**MFF (Mitochondrial fission factor), Homo sapiens [Q9GZY8] (entries 1 to 233 of 700)**

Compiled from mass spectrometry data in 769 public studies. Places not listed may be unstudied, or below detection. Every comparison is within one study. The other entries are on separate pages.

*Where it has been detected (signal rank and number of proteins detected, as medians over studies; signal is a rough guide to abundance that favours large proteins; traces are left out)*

• H460 cells  #280 of 3000 (1 study)
• hESC-derived organoids  #770 of 7200 (1 study)
• A549-ACE2 cells (Homo sapiens with Severe acute respiratory syndrome-related coronavirus)  #710 of 5700 (1 study)
• substantia nigra  #770 of 5000 (2 studies, 730 to 810)
• temporal cortex  #770 of 4800 (2 studies, 670 to 860)
• germinal vesicle oocytes  #980 of 6000 (1 study)
• hCMEC/D3 cells  #1000 of 5500 (2 studies, 150 to 1900)
• COR-L24 cells  #1300 of 8500 (1 study)
• NCI-H2030 cells  #1100 of 5600 (2 studies, 640 to 1600)
• H4 neuroglioma cells  #880 of 3500 (1 study)
• SK-MEL-28 cells  #1300 of 7000 (2 studies, 920 to 1700)
• perirhinal cortex  #1100 of 4900 (1 study)
• entorhinal cortex  #1100 of 4800 (1 study)
• CA1 region of hippocampus  #1200 of 5300 (1 study)
• right ventricle myocardium  #840 of 2600 (1 study)
• SU.86.86 cells  #1500 of 7900 (1 study)
• occipital artery  #1100 of 4200 (1 study)
• skin organoid epidermis  #1400 of 7100 (1 study)
• 451Lu cells  #1100 of 4000 (1 study)
• premotor cortex  #1000 of 3700 (1 study)
• 1321N1 cells  #1800 of 11000 (1 study)
• DU145 cells  #1400 of 6200 (2 studies, 1300 to 1500)
• jejunal enteroids  #1400 of 6700 (1 study)
• 2-cell embryo  #1400 of 6100 (1 study)
• glioblastoma primary cells  #1000 of 3200 (1 study)
• dentate gyrus  #1300 of 4900 (1 study)
• melanoma tumor  #1000 of 2700 (1 study)
• left ventricle myocardium  #1000 of 2700 (2 studies, 930 to 1100)
• hippocampus  #1300 of 4700 (2 studies, 1300 to 1400)
• ChiPS4 cells  #1200 of 3900 (1 study)
• NUGC-4 cells  #960 of 2300 (1 study)
• Flp-In T-REx 293 cells  #1800 of 8300 (1 study)
• OV231 cells  #1800 of 7200 (1 study)
• jejunal enterocytes  #1600 of 6200 (1 study)
• RH36 cells  #1400 of 4300 (1 study)
• PEO1 cells  #1700 of 6300 (1 study)
• temporal artery  #1400 of 4200 (1 study)
• peripheral blood mononuclear cells  #1700 of 6300 (3 studies, 1500 to 2600)
• organotypic epidermis  #1800 of 6700 (1 study)
• soleus muscle  #1500 of 4700 (2 studies, 910 to 2100)
• pericytes (Homo sapiens with Severe acute respiratory syndrome coronavirus 2)  #1800 of 6500 (1 study)
• H4 cells  #1600 of 5100 (1 study)
• TT cells  #2000 of 8100 (1 study)
• A549-ACE2 cells (Homo sapiens with Severe acute respiratory syndrome coronavirus 2)  #1800 of 6000 (2 studies, 680 to 2900)
• A-498 cells  #1700 of 5300 (2 studies, 1400 to 2000)
• pericytes (Homo sapiens with Human immunodeficiency virus 1 with Severe acute respiratory syndrome coronavirus 2)  #1900 of 6500 (1 study)
• valve interstitial cells  #2000 of 7600 (1 study)
• A549-ACE2 cells  #1800 of 6000 (2 studies, 740 to 2900)
• BLM cells  #2100 of 7700 (1 study)
• motor cortex  #1300 of 3000 (1 study)
• Huh7 cells (Homo sapiens with Severe acute respiratory syndrome coronavirus 2)  #1800 of 5900 (2 studies, 1400 to 2200)
• HFE145 cells  #1200 of 2400 (1 study)
• RD cells  #2100 of 7700 (2 studies, 1800 to 2400)
• SK-MEL-239 cells  #1600 of 4700 (1 study)
• Caco-2 cells  #2000 of 6800 (3 studies, 1700 to 4300)
• proximal tubular epithelial cells  #1900 of 6400 (1 study)
• induced hepatocytes  #1800 of 5900 (1 study)
• hepatic progenitor cells  #1400 of 3400 (1 study)
• UPMM3 cells  #1400 of 3200 (1 study)
• microglia  #2100 of 7200 (1 study)
• blood platelets  #1500 of 3700 (2 studies, 970 to 2000)
• hepatic stellate cells  #2000 of 6400 (1 study)
• adrenal medulla  #1200 of 2400 (1 study)
• synovial fibroblasts  #1600 of 4100 (2 studies, 1500 to 1700)
• heart left ventricle  #1600 of 4300 (4 studies, 1000 to 3200)
• Caco-2 cells (Homo sapiens with Severe acute respiratory syndrome coronavirus 2)  #2000 of 6300 (2 studies, 1800 to 2100)
• MKN45 cells  #1200 of 2400 (1 study)
• CuFi-5 cells  #1500 of 3700 (1 study)
• H1944 cells  #1300 of 2700 (1 study)
• iPSC-derived cardiomyocytes  #2000 of 6100 (6 studies, 1400 to 3900)
• platelets  #1400 of 3100 (5 studies, 530 to 1800)
• OVCAR-3 cells  #2200 of 7300 (3 studies, 940 to 2600)
• right atrium  #1800 of 5200 (2 studies, 1800 to 1900)
• mesenchymal stem cells  #2100 of 6800 (3 studies, 1900 to 3600)
• brown adipocytes  #1400 of 3100 (1 study)
• SK-HEP-1 cells  #1500 of 3600 (1 study)
• DKFZ-BT66 cells  #1900 of 5700 (1 study)
• U-87 MG cells  #1900 of 5200 (4 studies, 740 to 2500)
• jejunal mucosa  #2100 of 6400 (1 study)
• SK-MEL-147 cells  #2300 of 8000 (1 study)
• bone marrow mesenchymal stromal cells  #2000 of 5800 (1 study)
• left atrium  #1900 of 5300 (1 study)
• left ventricle  #1900 of 5000 (5 studies, 1700 to 3400)
• LM3 cells  #1900 of 5300 (1 study)
• kidney  #1900 of 5200 (2 studies, 1200 to 2600)
• prefrontal cortex  #2400 of 8500 (1 study)
• OECM-1 cells  #2200 of 6700 (1 study)
• Capan-2 cells  #1900 of 4900 (1 study)
• kidney tubulointerstitium  #2200 of 6800 (1 study)
• hepatocyte-like cells  #1500 of 3300 (1 study)
• oocytes  #1200 of 1900 (1 study)
• A549 cells (Homo sapiens with Influenza B virus)  #2000 of 5300 (1 study)
• astrocytes (Homo sapiens with Human immunodeficiency virus 1 with Severe acute respiratory syndrome coronavirus 2)  #2000 of 5600 (1 study)
• iPSC-derived midbrain dopaminergic neurons  #2200 of 6800 (2 studies, 1500 to 2900)
• astrocytes (Homo sapiens with Severe acute respiratory syndrome coronavirus 2)  #2000 of 5600 (1 study)
• NB1 cells  #2500 of 8300 (2 studies, 2300 to 2600)
• high-grade glioma  #1800 of 4600 (1 study)
• patient-derived tumoroids  #2200 of 6600 (1 study)
• H1299 cells  #2300 of 7300 (3 studies, 1100 to 2500)
• SaOS-2 cells  #2300 of 7000 (1 study)
• gastric cancer cell lines  #2400 of 7500 (1 study)
• enteroids  #2200 of 6300 (1 study)
• cortical organoids  #1900 of 4900 (3 studies, 1800 to 2000)
• A549 cells (Homo sapiens with Human adenovirus C serotype 5)  #2100 of 5600 (1 study)
• Calu-3 cells  #2400 of 7400 (2 studies, 2200 to 2600)
• UPMM2 cells  #1500 of 3000 (1 study)
• SW1990 cells  #2300 of 7000 (1 study)
• bronchial epithelial cells (Homo sapiens with Severe acute respiratory syndrome-related coronavirus)  #2100 of 5400 (1 study)
• NCI-H929 cells  #2600 of 8500 (1 study)
• A549 cells (Homo sapiens with Influenza A virus)  #2400 of 7100 (4 studies, 2100 to 3900)
• anterior lens capsule  #2100 of 5500 (1 study)
• QH cells  #1700 of 3500 (1 study)
• KYSE-270 cells  #2600 of 8300 (1 study)
• cervical squamous cell carcinoma cells  #2300 of 6300 (1 study)
• H1975 cells  #1600 of 3000 (1 study)
• SK-OV-3 cells  #1900 of 4400 (2 studies, 1700 to 2000)
• A549-hACE2 cells (Homo sapiens with Severe acute respiratory syndrome coronavirus 2)  #2300 of 6700 (1 study)
• A549-hACE2 cells  #2300 of 6700 (1 study)
• dental pulp stem cells  #1900 of 4400 (1 study)
• BEAS-2B cells  #2100 of 5200 (2 studies, 1800 to 2400)
• pericytes  #2300 of 6500 (1 study)
• iPSC-derived astrocytes  #2400 of 6800 (3 studies, 1600 to 2500)
• 293T cells  #2500 of 7600 (1 study)
• white matter  #2100 of 5200 (2 studies, 2000 to 2200)
• peripheral blood leukocytes  #1900 of 4100 (1 study)
• T24 cells  #2300 of 6400 (2 studies, 1900 to 2800)
• 293T cells (Homo sapiens with Severe acute respiratory syndrome coronavirus 2)  #2500 of 7600 (1 study)
• HFFF-TERT fibroblasts (Homo sapiens with human cytomegalovirus)  #2200 of 5800 (1 study)
• kidney organoids  #1900 of 4200 (1 study)
• glioblastoma tumor  #1600 of 3100 (1 study)
• A549 cells  #2300 of 6300 (26 studies, middle half 1900 to 2900)
• mobilized peripheral blood CD34+ cells  #2700 of 8300 (1 study)
• HAP1 cells  #2500 of 7100 (10 studies, middle half 2100 to 3000)
• Ramos cells  #2400 of 6800 (1 study)
• Huh7 cells  #2500 of 7300 (10 studies, middle half 2100 to 3100)
• NT2 cells  #2300 of 6100 (2 studies, 830 to 3800)
• RPE1 cells  #2100 of 5100 (2 studies, 1100 to 3100)
• N/TERT-1 keratinocytes  #2500 of 6900 (1 study)
• adrenal gland  #2400 of 6300 (3 studies, 1800 to 2400)
• astrocytes  #2200 of 5600 (1 study)
• induced neurons  #2600 of 7600 (3 studies, 2500 to 3300)
• cerebral cortex  #2200 of 5500 (5 studies, 1400 to 4100)
• AC16 cells  #2400 of 6500 (2 studies, 2300 to 2500)
• DKFZ-BT40 cells  #2200 of 5600 (1 study)
• NCI-H1975 cells  #2700 of 7900 (1 study)
• SU-DIPGXIII cells  #1500 of 2600 (1 study)
• pluripotent stem cell-derived neurons  #1900 of 4100 (1 study)
• LGG275 astrocytoma cells  #2200 of 5300 (1 study)
• brain  #2100 of 4900 (4 studies, 1100 to 2400)
• KM12 cells  #2500 of 6700 (1 study)
• SCC-25 cells  #1700 of 3300 (1 study)
• HUVEC-CS cells  #2300 of 5900 (1 study)
• HPAF-II cells  #2100 of 4900 (1 study)
• bronchial epithelial cells (Homo sapiens with Severe acute respiratory syndrome coronavirus 2)  #2200 of 5400 (1 study)
• HepaRG cells  #1500 of 2400 (1 study)
• KM12C cells  #2500 of 6800 (1 study)
• MD55A3 cells  #2700 of 7700 (1 study)
• monocytes  #1900 of 3900 (1 study)
• leukemic stem/progenitor cells  #2700 of 7800 (1 study)
• monocyte-derived macrophages  #2300 of 5700 (5 studies, 1600 to 3200)
• BeWo b30 cells  #2000 of 4000 (1 study)
• BT12 cells  #1500 of 2400 (1 study)
• tonsil  #2200 of 5000 (1 study)
• IMR-32 cells  #1800 of 3200 (1 study)
• skeletal muscle fibers  #1500 of 2200 (1 study)
• HaCaT cells  #3000 of 9000 (2 studies, 2500 to 3500)
• AsPC-1 cells  #2600 of 6700 (1 study)
• embryonic stem cells  #2700 of 7100 (4 studies, 1700 to 4000)
• CD4+ T cells  #2800 of 7700 (2 studies, 1500 to 4100)
• testis  #2400 of 5700 (1 study)
• iPSC-derived macrophages  #3000 of 9100 (1 study)
• Calu-3 cells (Homo sapiens with Severe acute respiratory syndrome coronavirus 2)  #2800 of 7400 (3 studies, 2500 to 4000)
• LX-2 cells  #2700 of 7300 (2 studies, 2300 to 3200)
• skin tumor  #2600 of 6500 (1 study)
• olfactory bulb  #1700 of 2700 (1 study)
• MCF10A cells  #2700 of 7200 (5 studies, 1200 to 3200)
• bronchial epithelial cells  #2200 of 4600 (2 studies, 2100 to 2300)
• myoblasts  #1900 of 3400 (1 study)
• bile duct  #2200 of 4600 (1 study)
• articular chondrocytes  #2800 of 7200 (1 study)
• cancer-associated fibroblasts  #2700 of 6700 (2 studies, 2600 to 2800)
• ECRF24 cells  #1900 of 3300 (1 study)
• intestinal epithelial cell monolayers  #2400 of 5500 (1 study)
• T cells  #1800 of 3000 (3 studies, 1600 to 2100)
• pancreatic islets  #2700 of 6900 (1 study)
• HepG2 cells  #2700 of 7000 (16 studies, middle half 2400 to 3000)
• ReN-derived astrocytes  #1600 of 2300 (1 study)
• BE(2)-C cells  #2800 of 7400 (1 study)
• granulosa cells  #2400 of 5200 (2 studies, 2100 to 2600)
• U251 cells  #2400 of 5400 (3 studies, 2200 to 5100)
• cardiac fibroblasts  #1900 of 3200 (2 studies, 1600 to 2100)
• interventricular septum  #2400 of 5400 (1 study)
• right atrial appendage  #2100 of 3900 (1 study)
• HSMM-C3 cells  #2100 of 4100 (1 study)
• RCC4 cells  #2600 of 6300 (1 study)
• liver sinusoidal endothelial cells  #2800 of 6800 (1 study)
• HMy2.C1R cells  #2900 of 7700 (1 study)
• SK-N-BE(2) cells  #2500 of 5600 (1 study)
• cerebellum  #1900 of 3300 (3 studies, 1000 to 1900)
• MNT-1 cells  #2500 of 5800 (2 studies, 2100 to 3000)
• HGEK-16 gingival keratinocytes (Homo sapiens with Aggregatibacter actinomycetemcomitans)  #1900 of 3300 (1 study)
• peripheral blood leukemia cells  #2500 of 5600 (2 studies, 2300 to 2800)
• myoblasts (Homo sapiens with Zika virus)  #1900 of 3300 (1 study)
• AML cells  #2500 of 5400 (2 studies, 1200 to 3700)
• EBC-1 cells  #2400 of 5000 (2 studies, 1400 to 3400)
• peripheral blood AML blasts  #2500 of 5500 (1 study)
• SK-BR-3 cells  #2300 of 4500 (2 studies, 2000 to 2500)
• HUVEC  #2900 of 7500 (4 studies, 2700 to 4200)
• skin-derived mast cells  #2200 of 4100 (1 study)
• WM239A cells  #2900 of 7200 (1 study)
• Ewing sarcoma cells  #2900 of 7300 (1 study)
• intestinal organoid monolayers (Homo sapiens with microbial community)  #2700 of 6300 (1 study)
• esophageal epithelium  #1700 of 2500 (1 study)
• KBM-7 cells  #3000 of 7500 (1 study)
• SKOV3-IP1 cells  #2800 of 6300 (1 study)
• kidney cortex  #2700 of 6200 (1 study)
• regulatory T cells  #1900 of 3100 (1 study)
• JJN-3 cells  #3200 of 8400 (1 study)
• lentoid bodies  #3300 of 8700 (1 study)
• SK-N-BE(2)-C cells  #2400 of 4700 (1 study)
• VL-17A cells  #2700 of 6100 (1 study)
• keratinocytes  #2300 of 4200 (3 studies, 1600 to 2800)
• HGEK-16 gingival keratinocytes (Homo sapiens with Aggregatibacter aphrophilus with Aggregatibacter actinomycetemcomitans)  #2000 of 3300 (1 study)
• craniopharyngioma  #2100 of 3600 (1 study)
• pheochromocytoma cells  #2100 of 3600 (1 study)
• coronary artery smooth muscle cells  #2200 of 3800 (1 study)
• tumor pericytes  #2600 of 5600 (1 study)
• cerebral organoids  #2900 of 6800 (5 studies, 2200 to 4700)
• HT-1080 cells  #2900 of 6600 (4 studies, 2300 to 3600)
• THP-1 macrophages  #2700 of 5600 (4 studies, 1600 to 4700)
• colon mucosa  #2500 of 4900 (1 study)
• neurons  #2700 of 5800 (1 study)
• KM12SM cells  #2900 of 6700 (1 study)